Human perihilar versus intrahepatic cholangiocarcinoma tissue

Cholangiocarcinomas differ by where they arise along the biliary tree. Perihilar tumours come from large ducts at the liver hilum, whereas intrahepatic tumours grow within the liver itself. Frozen tumour tissue from each location was analysed by label-free mass spectrometry; the intrahepatic tumours here arose in non-cirrhotic livers.

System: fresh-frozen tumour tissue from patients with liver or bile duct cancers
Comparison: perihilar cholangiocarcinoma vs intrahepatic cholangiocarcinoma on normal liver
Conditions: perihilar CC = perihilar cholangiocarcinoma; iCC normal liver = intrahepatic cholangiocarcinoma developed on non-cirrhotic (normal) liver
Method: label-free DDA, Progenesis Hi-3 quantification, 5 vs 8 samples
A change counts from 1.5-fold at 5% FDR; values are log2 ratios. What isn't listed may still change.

Of 4645 proteins compared, 19 were higher and 6 lower in “perihilar CC” than in “iCC normal liver”.

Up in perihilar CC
Gene name	Log2 fold change	Same direction in
CTSE	+5.9	5/5
CKMT1A	+3.7	5/5
AGR2	+3.7	5/5
MUC1	+3.3	5/5
GALNT5	+3.3	5/5
S100A4	+3.2	5/5
NRP2	+3.2	5/5
MSLN	+3.2	5/5
MUC5B	+3.0	5/5
PIGR	+2.8	5/5
AK1	+2.6	5/5
MGAT3	+2.5	5/5
PYGB	+2.5	5/5
ETHE1	+2.2	5/5
OAT	+2.1	5/5
CANT1	+1.8	5/5
CYB5B	+1.6	5/5
TMBIM1	+1.4	5/5
LPCAT2	+1.2	5/5

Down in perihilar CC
Gene	Log2 fold change	Same direction in
VTCN1	-5.3	5/5
SCD5	-4.2	5/5
KRT18	-3.6	5/5
PALM3	-2.9	5/5
ARSL	-2.8	5/5
MYO1B	-1.1	5/5

Perihilar tumours carry more mucins (MUC1, MUC5B), AGR2, cathepsin E, mesothelin and PIGR, a secretory, mucin-producing profile typical of large-duct biliary epithelium. Keratin 18 is higher in the intrahepatic tumours, which may partly reflect liver tissue included with them.